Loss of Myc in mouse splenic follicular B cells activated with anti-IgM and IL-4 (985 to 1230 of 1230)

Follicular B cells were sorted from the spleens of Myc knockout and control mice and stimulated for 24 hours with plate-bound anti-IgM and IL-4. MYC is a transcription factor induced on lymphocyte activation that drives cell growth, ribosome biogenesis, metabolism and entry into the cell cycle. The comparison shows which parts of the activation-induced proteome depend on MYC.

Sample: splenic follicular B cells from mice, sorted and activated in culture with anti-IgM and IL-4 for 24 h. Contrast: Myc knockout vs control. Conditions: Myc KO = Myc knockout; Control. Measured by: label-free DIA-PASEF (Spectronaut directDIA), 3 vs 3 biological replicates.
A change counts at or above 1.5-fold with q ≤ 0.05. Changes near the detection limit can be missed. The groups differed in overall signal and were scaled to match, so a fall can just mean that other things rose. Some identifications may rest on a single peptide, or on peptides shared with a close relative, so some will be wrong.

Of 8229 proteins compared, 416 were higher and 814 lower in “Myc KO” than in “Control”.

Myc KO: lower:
- Rpl24 – Large ribosomal subunit protein eL24  1.7×, 3/3 agree, q=0.01
- Uhrf1 – E3 ubiquitin-protein ligase UHRF1  1.7×, 3/3 agree, q=0.01
- Mrps17 – Small ribosomal subunit protein uS17m  1.7×, 3/3 agree, q=0.02
- Dhodh – Dihydroorotate dehydrogenase (quinone), mitochondrial  1.7×, 3/3 agree, q=0.004
- Mrps28 – Small ribosomal subunit protein bS1m  1.7×, 3/3 agree, q=0.005
- Nsa2 – Ribosome biogenesis protein NSA2 homolog  1.7×, 3/3 agree, q=0.005
- Znf271 – Zinc finger protein 271  1.7×, 3/3 agree, q=0.04
- Ythdc1 – YTH domain-containing protein 1  1.7×, 3/3 agree, q=0.007
- Tsen54 – tRNA-splicing endonuclease subunit Sen54  1.7×, 3/3 agree, q=0.006
- Tmem33 – Transmembrane protein 33  1.7×, 3/3 agree, q=0.01
- Ccdc86 – Coiled-coil domain-containing protein 86  1.7×, 3/3 agree, q=0.004
- Ung – Uracil-DNA glycosylase  1.7×, 3/3 agree, q=0.03
- Cep63 – Centrosomal protein of 63 kDa  1.7×, 3/3 agree, q=0.01
- Pusl1 – tRNA pseudouridine synthase-like 1  1.7×, 3/3 agree, q=0.02
- Ntmt1 – N-terminal Xaa-Pro-Lys N-methyltransferase 1  1.7×, 3/3 agree, q=0.007
- Laptm5 – Lysosomal-associated transmembrane protein 5  1.7×, 3/3 agree, q=0.03
- Rrp7a – Ribosomal RNA-processing protein 7 homolog A  1.7×, 3/3 agree, q=0.02
- Mrpl21 – Large ribosomal subunit protein bL21m  1.7×, 3/3 agree, q=0.005
- Rrp15 – RRP15-like protein  1.7×, 3/3 agree, q=0.003
- Znf106 – Zinc finger protein 106  1.7×, 3/3 agree, q=0.003
- Tasor2 – Protein TASOR 2  1.7×, 3/3 agree, q=0.005
- Efcab14 – EF-hand calcium-binding domain-containing protein 14  1.7×, 3/3 agree, q=0.04
- Mkrn2 – E3 ubiquitin-protein ligase makorin-2  1.7×, 3/3 agree, q=0.01
- Supt20h – Transcription factor SPT20 homolog  1.7×, 3/3 agree, q=0.02
- Ftsj3 – pre-rRNA 2'-O-ribose RNA methyltransferase FTSJ3  1.7×, 3/3 agree, q=0.01
- Phldb3 – E9Pleckstrin homology like domain, family B, member 3  1.7×, 3/3 agree, q=0.01
- Wdr4 – tRNA (guanine-N(7)-)-methyltransferase non-catalytic subunit WDR4  1.7×, 3/3 agree, q=0.003
- Glyctk – Glycerate kinase  1.7×, 3/3 agree, q=0.02
- Acp1 – Low molecular weight phosphotyrosine protein phosphatase  1.7×, 3/3 agree, q=0.008
- Ngrn – Neugrin  1.7×, 3/3 agree, q=0.02
- Paat – ATPase PAAT  1.7×, 3/3 agree, q=0.03
- Trim32 – E3 ubiquitin-protein ligase TRIM32  1.7×, 3/3 agree, q=0.04
- Nr2c1 – Nuclear receptor subfamily 2 group C member 1  1.7×, 3/3 agree, q=0.04
- Eif2b4 – Translation initiation factor eIF2B subunit delta  1.7×, 3/3 agree, q=0.004
- Mphosph10 – U3 small nucleolar ribonucleoprotein protein MPP10  1.7×, 3/3 agree, q=0.006
- Paics – Bifunctional phosphoribosylaminoimidazole carboxylase/phosphoribosylaminoimidazole succinocarboxamide synthetase  1.7×, 3/3 agree, q=0.002
- Rpl18a – Large ribosomal subunit protein eL20  1.7×, 3/3 agree, q=0.01
- Cops2 – COP9 signalosome complex subunit 2  1.7×, 3/3 agree, q=0.002
- Ufm1 – Ubiquitin-fold modifier 1  1.7×, 3/3 agree, q=0.03
- Acy1 – Aminoacylase-1  1.7×, 3/3 agree, q=0.006
- Tinf2 – TERF1-interacting nuclear factor 2  1.7×, 3/3 agree, q=0.007
- Ap1s2 – AP-1 complex subunit sigma-2  1.7×, 3/3 agree, q=0.03
- Mrm1 – rRNA methyltransferase 1, mitochondrial  1.7×, 3/3 agree, q=0.01
- Kpna2 – Importin subunit alpha-1  1.7×, 3/3 agree, q=0.002
- Tsen2 – tRNA-splicing endonuclease subunit Sen2  1.7×, 3/3 agree, q=0.01
- Abhd11 – sn-1-specific diacylglycerol lipase ABHD11  1.7×, 3/3 agree, q=0.05
- Cenpx – Centromere protein X  1.7×, 3/3 agree, q=0.02
- Ccnh – Cyclin-H  1.7×, 3/3 agree, q=0.006
- Ranbp6 – Ran-binding protein 6  1.7×, 3/3 agree, q=0.03
- Pwp2 – Periodic tryptophan protein 2 homolog  1.7×, 3/3 agree, q=0.002
- Ankrd28 – Serine/threonine-protein phosphatase 6 regulatory ankyrin repeat subunit A  1.7×, 3/3 agree, q=0.005
- Q5XFZ0 – UPF0711 protein C18orf21 homolog  1.7×, 3/3 agree, q=0.03
- Casp2 – Caspase-2  1.7×, 3/3 agree, q=0.004
- Timm13 – Mitochondrial import inner membrane translocase subunit Tim13  1.7×, 3/3 agree, q=0.008
- Gemin6 – Gem-associated protein 6  1.7×, 3/3 agree, q=0.04
- Mpc2 – Mitochondrial pyruvate carrier 2  1.7×, 3/3 agree, q=0.02
- M6pr – Cation-dependent mannose-6-phosphate receptor  1.7×, 3/3 agree, q=0.02
- Hnrnpc – Heterogeneous nuclear ribonucleoproteins C1/C2  1.7×, 3/3 agree, q=0.01
- Cd37 – Leukocyte antigen CD37  1.7×, 3/3 agree, q=0.05
- Pdcd11 – Protein RRP5 homolog  1.7×, 3/3 agree, q=0.01
- Mreg – Melanoregulin  1.7×, 3/3 agree, q=0.02
- Tprkb – EKC/KEOPS complex subunit Tprkb  1.7×, 3/3 agree, q=0.006
- Obi1 – ORC ubiquitin ligase 1  1.7×, 3/3 agree, q=0.01
- Ubac1 – Ubiquitin-associated domain-containing protein 1  1.7×, 3/3 agree, q=0.04
- Rpl13 – Large ribosomal subunit protein eL13  1.7×, 3/3 agree, q=0.01
- Pdk3 – [Pyruvate dehydrogenase (acetyl-transferring)] kinase isozyme 3, mitochondrial  1.7×, 3/3 agree, q=0.004
- Grcc10 – Protein C10  1.7×, 3/3 agree, q=0.04
- Blm – RecQ-like DNA helicase BLM  1.7×, 3/3 agree, q=0.009
- Polr3k – DNA-directed RNA polymerase III subunit RPC10  1.7×, 3/3 agree, q=0.02
- Prmt5 – Protein arginine N-methyltransferase 5  1.7×, 3/3 agree, q=0.006
- Pdlim1 – PDZ and LIM domain protein 1  1.7×, 3/3 agree, q=0.007
- Tbrg4 – FAST kinase domain-containing protein 4  1.7×, 3/3 agree, q=0.003
- Icam2 – Intercellular adhesion molecule 2  1.7×, 3/3 agree, q=0.003
- Cox17 – Cytochrome c oxidase copper chaperone  1.7×, 3/3 agree, q=0.03
- Atp5me – ATP synthase F(0) complex subunit e, mitochondrial  1.7×, 3/3 agree, q=0.009
- Zgpat – Zinc finger CCCH-type with G patch domain-containing protein  1.7×, 3/3 agree, q=0.009
- Ipo5 – Importin-5  1.7×, 3/3 agree, q=0.003
- Ppp1r14b – Protein phosphatase 1 regulatory subunit 14B  1.7×, 3/3 agree, q=0.03
- Ppid – Peptidyl-prolyl cis-trans isomerase D  1.7×, 3/3 agree, q=0.003
- Pten – Phosphatidylinositol 3,4,5-trisphosphate 3-phosphatase and dual-specificity protein phosphatase PTEN  1.7×, 3/3 agree, q=0.01
- Rpl23 – Large ribosomal subunit protein uL14  1.6×, 3/3 agree, q=0.008
- Erap1 – Endoplasmic reticulum aminopeptidase 1  1.6×, 3/3 agree, q=0.004
- U2af1l4 – Splicing factor U2AF 26 kDa subunit  1.6×, 3/3 agree, q=0.008
- Rps24 – Small ribosomal subunit protein eS24  1.6×, 3/3 agree, q=0.008
- Emg1 – Ribosomal RNA small subunit methyltransferase NEP1  1.6×, 3/3 agree, q=0.003
- Mrfap1 – MORF4 family-associated protein 1  1.6×, 3/3 agree, q=0.03
- Ccser2 – Serine-rich coiled-coil domain-containing protein 2  1.6×, 3/3 agree, q=0.02
- Trmt10a – tRNA methyltransferase 10 homolog A  1.6×, 3/3 agree, q=0.02
- Rbmxl1 – RNA binding motif protein, X-linked-like-1  1.6×, 3/3 agree, q=0.04
- Fsaf1 – 40S small subunit processome assembly factor 1  1.6×, 3/3 agree, q=0.05
- C1qbp – Complement component 1 Q subcomponent-binding protein, mitochondrial  1.6×, 3/3 agree, q=0.01
- Zfand1 – AN1-type zinc finger protein 1  1.6×, 3/3 agree, q=0.03
- Usp37 – Ubiquitin carboxyl-terminal hydrolase 37  1.6×, 3/3 agree, q=0.04
- Rpl18 – Large ribosomal subunit protein eL18  1.6×, 3/3 agree, q=0.02
- Rnf216 – E3 ubiquitin-protein ligase RNF216  1.6×, 3/3 agree, q=0.02
- Med13l – Mediator of RNA polymerase II transcription subunit 13-like  1.6×, 3/3 agree, q=0.03
- Ncoa7 – Nuclear receptor coactivator 7  1.6×, 3/3 agree, q=0.007
- Aatf – Protein AATF  1.6×, 3/3 agree, q=0.02
- Ctps1 – CTP synthase 1  1.6×, 3/3 agree, q=0.007
- Nsd1 – Histone-lysine N-methyltransferase, H3 lysine-36 specific  1.6×, 3/3 agree, q=0.02
- Rbx1 – E3 ubiquitin-protein ligase RBX1  1.6×, 3/3 agree, q=0.005
- Ndufaf4 – NADH dehydrogenase [ubiquinone] 1 alpha subcomplex assembly factor 4  1.6×, 3/3 agree, q=0.01
- Nde1 – Nuclear distribution protein nudE homolog 1  1.6×, 3/3 agree, q=0.02
- Gmeb1 – Glucocorticoid modulatory element-binding protein 1  1.6×, 3/3 agree, q=0.004
- Pwp1 – Periodic tryptophan protein 1 homolog  1.6×, 3/3 agree, q=0.003
- Tpcn1 – Two pore calcium channel protein 1  1.6×, 3/3 agree, q=0.05
- Rps14 – Small ribosomal subunit protein uS11  1.6×, 3/3 agree, q=0.009
- Mybbp1a – Myb-binding protein 1A  1.6×, 3/3 agree, q=0.006
- Polr2e – DNA-directed RNA polymerases I, II, and III subunit RPABC1  1.6×, 3/3 agree, q=0.008
- Fhl3 – Four and a half LIM domains protein 3  1.6×, 3/3 agree, q=0.005
- Mrpl50 – Large ribosomal subunit protein mL50  1.6×, 3/3 agree, q=0.009
- Txlna – Alpha-taxilin  1.6×, 3/3 agree, q=0.004
- Ybx1 – Y-box-binding protein 1  1.6×, 3/3 agree, q=0.009
- Dph2 – 2-(3-amino-3-carboxypropyl)histidine synthase subunit 2  1.6×, 3/3 agree, q=0.007
- Gna15 – Guanine nucleotide-binding protein subunit alpha-15  1.6×, 3/3 agree, q=0.02
- Tlk1 – Serine/threonine-protein kinase tousled-like 1  1.6×, 3/3 agree, q=0.05
- Adi1 – Acireductone dioxygenase  1.6×, 3/3 agree, q=0.02
- Glcci1 – Glucocorticoid-induced transcript 1 protein  1.6×, 3/3 agree, q=0.006
- Golgb1 – E9Golgi autoantigen, golgin subfamily b, macrogolgin 1  1.6×, 3/3 agree, q=0.004
- Smad1 – Mothers against decapentaplegic homolog 1  1.6×, 3/3 agree, q=0.01
- Dcaf4 – A0A1Y7DDB1 and CUL4 associated factor 4  1.6×, 3/3 agree, q=0.03
- Imp4 – U3 small nucleolar ribonucleoprotein protein IMP4  1.6×, 3/3 agree, q=0.02
- Nol6 – Nucleolar protein 6  1.6×, 3/3 agree, q=0.01
- Ezh2 – Histone-lysine N-methyltransferase EZH2  1.6×, 3/3 agree, q=0.01
- Tfg – Q9PB1 domain-containing protein  1.6×, 3/3 agree, q=0.01
- Atp13a3 – Polyamine-transporting ATPase 13A3  1.6×, 3/3 agree, q=0.01
- R3hcc1 – R3H and coiled-coil domain-containing protein 1  1.6×, 3/3 agree, q=0.05
- Naca – Nascent polypeptide-associated complex subunit alpha, muscle-specific form  1.6×, 3/3 agree, q=0.004
- Otud6b – Deubiquitinase OTUD6B  1.6×, 3/3 agree, q=0.03
- Naa25 – N-alpha-acetyltransferase 25, NatB auxiliary subunit  1.6×, 3/3 agree, q=0.002
- Trub1 – Pseudouridylate synthase TRUB1  1.6×, 3/3 agree, q=0.005
- Ccs – Copper chaperone for superoxide dismutase  1.6×, 3/3 agree, q=0.04
- Ncapg2 – Condensin-2 complex subunit G2  1.6×, 3/3 agree, q=0.03
- Hdac8 – Histone deacetylase 8  1.6×, 3/3 agree, q=0.01
- Taf4b – Transcription initiation factor TFIID subunit 4B  1.6×, 3/3 agree, q=0.04
- Pepd – Xaa-Pro dipeptidase  1.6×, 3/3 agree, q=0.006
- Vcpkmt – Protein N-lysine methyltransferase METTL21D  1.6×, 3/3 agree, q=0.04
- Zbed6 – Zinc finger BED domain-containing protein 6  1.6×, 3/3 agree, q=0.01
- Ybx3 – Y-box-binding protein 3  1.6×, 3/3 agree, q=0.05
- Kars1 – Lysine--tRNA ligase  1.6×, 3/3 agree, q=0.005
- Med4 – Mediator of RNA polymerase II transcription subunit 4  1.6×, 3/3 agree, q=0.004
- Tsr1 – Pre-rRNA-processing protein TSR1 homolog  1.6×, 3/3 agree, q=0.007
- Ptar1 – A0A494B9Protein prenyltransferase alpha subunit repeat containing 1  1.6×, 3/3 agree, q=0.009
- Slc12a2 – Solute carrier family 12 member 2  1.6×, 3/3 agree, q=0.02
- Wdr55 – WD repeat-containing protein 55  1.6×, 3/3 agree, q=0.008
- Ppp1r2 – Protein phosphatase inhibitor 2  1.6×, 3/3 agree, q=0.03
- Msto1 – Protein misato homolog 1  1.6×, 3/3 agree, q=0.01
- Eif3c – Eukaryotic translation initiation factor 3 subunit C  1.6×, 3/3 agree, q=0.01
- Decr2 – Peroxisomal 2,4-dienoyl-CoA reductase [(3E)-enoyl-CoA-producing]  1.6×, 3/3 agree, q=0.05
- Ift27 – Intraflagellar transport protein 27 homolog  1.6×, 3/3 agree, q=0.03
- Nol8 – Nucleolar protein 8  1.6×, 3/3 agree, q=0.008
- Smarcc1 – SWI/SNF complex subunit SMARCC1  1.6×, 3/3 agree, q=0.006
- Mtfr1l – Mitochondrial fission regulator 1-like  1.6×, 3/3 agree, q=0.01
- Ap1s3 – AP-1 complex subunit sigma-3  1.6×, 3/3 agree, q=0.006
- Zcchc2 – Zinc finger CCHC domain-containing protein 2  1.6×, 3/3 agree, q=0.03
- Arpp19 – cAMP-regulated phosphoprotein 19  1.6×, 3/3 agree, q=0.03
- Wdr45 – WD repeat domain phosphoinositide-interacting protein 4  1.6×, 3/3 agree, q=0.01
- Clp1 – Polyribonucleotide 5'-hydroxyl-kinase Clp1  1.6×, 3/3 agree, q=0.02
- Clpx – ATP-dependent clpX-like chaperone, mitochondrial  1.6×, 3/3 agree, q=0.005
- Bltp3a – B2UHRF1 (ICBP90) binding protein 1  1.6×, 3/3 agree, q=0.03
- Foxk2 – Forkhead box protein K2  1.6×, 3/3 agree, q=0.03
- Mrpl45 – Large ribosomal subunit protein mL45  1.6×, 3/3 agree, q=0.008
- Itga4 – Integrin alpha-4  1.6×, 3/3 agree, q=0.009
- Zwint – Outer kinetochore KNL1 complex subunit ZWINT  1.6×, 3/3 agree, q=0.01
- Erg28 – Ergosterol biosynthetic protein 28 homolog  1.6×, 3/3 agree, q=0.03
- Psma1 – Proteasome subunit alpha type-1  1.6×, 3/3 agree, q=0.006
- Ankrd52 – Serine/threonine-protein phosphatase 6 regulatory ankyrin repeat subunit C  1.6×, 3/3 agree, q=0.03
- Cacybp – Calcyclin-binding protein  1.6×, 3/3 agree, q=0.006
- Tdp1 – Tyrosyl-DNA phosphodiesterase 1  1.6×, 3/3 agree, q=0.005
- Azi2 – 5-azacytidine-induced protein 2  1.6×, 3/3 agree, q=0.01
- Mrps6 – Small ribosomal subunit protein bS6m  1.6×, 3/3 agree, q=0.03
- Utp25 – U3 small nucleolar RNA-associated protein 25 homolog  1.6×, 3/3 agree, q=0.008
- Rpl21 – Large ribosomal subunit protein eL21  1.6×, 3/3 agree, q=0.02
- Gfm1 – Elongation factor G, mitochondrial  1.6×, 3/3 agree, q=0.002
- Rab10 – Ras-related protein Rab-10  1.6×, 3/3 agree, q=0.01
- Tent4b – Terminal nucleotidyltransferase 4B  1.6×, 3/3 agree, q=0.01
- Mettl13 – eEF1A lysine and N-terminal methyltransferase  1.6×, 3/3 agree, q=0.007
- Nop10 – H/ACA ribonucleoprotein complex subunit 3  1.6×, 3/3 agree, q=0.007
- Bap1 – Ubiquitin carboxyl-terminal hydrolase BAP1  1.6×, 3/3 agree, q=0.02
- Mrps31 – Small ribosomal subunit protein mS31  1.6×, 3/3 agree, q=0.03
- Rpl36a – Large ribosomal subunit protein eL42  1.6×, 3/3 agree, q=0.04
- Yme1l1 – ATP-dependent zinc metalloprotease YME1L1  1.6×, 3/3 agree, q=0.01
- Naa20 – N-alpha-acetyltransferase 20  1.6×, 3/3 agree, q=0.03
- Naa10 – N-alpha-acetyltransferase 10  1.6×, 3/3 agree, q=0.009
- Carm1 – Histone-arginine methyltransferase CARM1  1.6×, 3/3 agree, q=0.007
- Glul – Glutamine synthetase  1.6×, 3/3 agree, q=0.03
- Utp20 – Small subunit processome component 20 homolog  1.6×, 3/3 agree, q=0.009
- Polr1e – DNA-directed RNA polymerase I subunit RPA49  1.6×, 3/3 agree, q=0.01
- Zbtb21 – E9Q3Zinc finger and BTB domain containing 21  1.6×, 3/3 agree, q=0.02
- Qtrt1 – Queuine tRNA-ribosyltransferase catalytic subunit 1  1.6×, 3/3 agree, q=0.009
- Eif4a1 – Eukaryotic initiation factor 4A-I  1.6×, 3/3 agree, q=0.01
- Crtc3 – CREB-regulated transcription coactivator 3  1.6×, 3/3 agree, q=0.01
- Mrpl44 – Large ribosomal subunit protein mL44  1.6×, 3/3 agree, q=0.01
- Jpt2 – Jupiter microtubule associated homolog 2  1.5×, 3/3 agree, q=0.02
- Chchd6 – MICOS complex subunit Mic25  1.5×, 3/3 agree, q=0.04
- Tatdn2 – B7TatD DNase domain containing 2  1.5×, 3/3 agree, q=0.02
- Mtmr14 – Phosphatidylinositol-3,5-bisphosphate 3-phosphatase MTMR14  1.5×, 3/3 agree, q=0.008
- Atad1 – Outer mitochondrial transmembrane helix translocase  1.5×, 3/3 agree, q=0.007
- Ptcd2 – Pentatricopeptide repeat-containing protein 2, mitochondrial  1.5×, 3/3 agree, q=0.03
- Wdr3 – WD repeat-containing protein 3  1.5×, 3/3 agree, q=0.009
- Exosc5 – Exosome complex component RRP46  1.5×, 3/3 agree, q=0.009
- G3bp1 – Ras GTPase-activating protein-binding protein 1  1.5×, 3/3 agree, q=0.006
- Trappc3 – Trafficking protein particle complex subunit 3  1.5×, 3/3 agree, q=0.008
- Ifrd2 – Interferon-related developmental regulator 2  1.5×, 3/3 agree, q=0.02
- Ctu2 – Cytoplasmic tRNA 2-thiolation protein 2  1.5×, 3/3 agree, q=0.01
- Prim1 – DNA primase small subunit  1.5×, 3/3 agree, q=0.03
- Creg1 – Protein CREG1  1.5×, 3/3 agree, q=0.02
- Zbtb43 – Zinc finger and BTB domain-containing protein 43  1.5×, 3/3 agree, q=0.05
- Aasdhppt – L-aminoadipate-semialdehyde dehydrogenase-phosphopantetheinyl transferase  1.5×, 3/3 agree, q=0.02
- Eef1g – Elongation factor 1-gamma  1.5×, 3/3 agree, q=0.004
- Dnaaf10 – Dynein axonemal assembly factor 10  1.5×, 3/3 agree, q=0.008
- Smyd5 – Protein-lysine N-trimethyltransferase SMYD5  1.5×, 3/3 agree, q=0.006
- Naaa – N-acylethanolamine-hydrolyzing acid amidase  1.5×, 3/3 agree, q=0.05
- Gphn – Gephyrin  1.5×, 3/3 agree, q=0.03
- Utp4 – U3 small nucleolar RNA-associated protein 4 homolog  1.5×, 3/3 agree, q=0.01
- Mrm3 – rRNA methyltransferase 3, mitochondrial  1.5×, 3/3 agree, q=0.03
- Rbfa – Putative ribosome-binding factor A, mitochondrial  1.5×, 3/3 agree, q=0.03
- Pa2g4 – Proliferation-associated protein 2G4  1.5×, 3/3 agree, q=0.004
- Psmg1 – Proteasome assembly chaperone 1  1.5×, 3/3 agree, q=0.01
- Psma6 – Proteasome subunit alpha type-6  1.5×, 3/3 agree, q=0.008
- Wrnip1 – ATPase WRNIP1  1.5×, 3/3 agree, q=0.007
- Impdh1 – Inosine-5'-monophosphate dehydrogenase 1  1.5×, 3/3 agree, q=0.02
- Proser1 – Proline and serine-rich protein 1  1.5×, 3/3 agree, q=0.04
- Ndufab1 – Acyl carrier protein, mitochondrial  1.5×, 3/3 agree, q=0.01
- Uqcc1 – Ubiquinol-cytochrome c reductase complex assembly factor 1  1.5×, 3/3 agree, q=0.01
- Ppil3 – Peptidyl-prolyl cis-trans isomerase-like 3  1.5×, 3/3 agree, q=0.02
- Mars2 – Methionine--tRNA ligase, mitochondrial  1.5×, 3/3 agree, q=0.01
- Mapda – N6-Methyl-AMP deaminase  1.5×, 3/3 agree, q=0.04
- Usp10 – Ubiquitin carboxyl-terminal hydrolase 10  1.5×, 3/3 agree, q=0.006
- Rpl29 – Large ribosomal subunit protein eL29  1.5×, 3/3 agree, q=0.04
- Gemin4 – Q3Gem-associated protein 4  1.5×, 3/3 agree, q=0.01
- Aff3 – AF4/FMR2 family member 3  1.5×, 3/3 agree, q=0.01
- Znf598 – E3 ubiquitin-protein ligase ZNF598  1.5×, 3/3 agree, q=0.03
- Rfxap – Regulatory factor X-associated protein  1.5×, 3/3 agree, q=0.009
- Topbp1 – DNA topoisomerase 2-binding protein 1  1.5×, 3/3 agree, q=0.01
- Mri1 – Methylthioribose-1-phosphate isomerase  1.5×, 3/3 agree, q=0.02
- Utp14a – U3 small nucleolar RNA-associated protein 14 homolog A  1.5×, 3/3 agree, q=0.03
- Ice1 – Little elongation complex subunit 1  1.5×, 3/3 agree, q=0.02
- Timm21 – Mitochondrial import inner membrane translocase subunit Tim21  1.5×, 3/3 agree, q=0.02
- Aldh18a1 – Delta-1-pyrroline-5-carboxylate synthase  1.5×, 3/3 agree, q=0.004
- Rbm28 – RNA-binding protein 28  1.5×, 3/3 agree, q=0.03
- Mms22l – Protein MMS22-like  1.5×, 3/3 agree, q=0.04
- Coa6 – Cytochrome c oxidase assembly factor 6 homolog  1.5×, 3/3 agree, q=0.04
- Brix1 – Ribosome biogenesis protein BRX1 homolog  1.5×, 3/3 agree, q=0.03
- Zpr1 – Zinc finger protein ZPR1  1.5×, 3/3 agree, q=0.02
- Esf1 – ESF1 homolog  1.5×, 3/3 agree, q=0.03